== rps24e Small ribosomal subunit protein eS24, Methanococcus maripaludis ==

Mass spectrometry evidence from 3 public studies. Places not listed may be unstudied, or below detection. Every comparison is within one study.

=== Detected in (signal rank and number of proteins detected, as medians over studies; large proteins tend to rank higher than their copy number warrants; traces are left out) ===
cultured cells: #89 of 730 (3 studies, 48 to 110)
cultured cells (Methanococcus maripaludis with Desulfovibrio vulgaris): #240 of 3000 (1 study)

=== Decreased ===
HR2 coculture sample 1000 vs ancestral coculture — syntrophic coculture of Methanococcus maripaludis and Desulfovibrio vulgaris — 1.5× (n=5)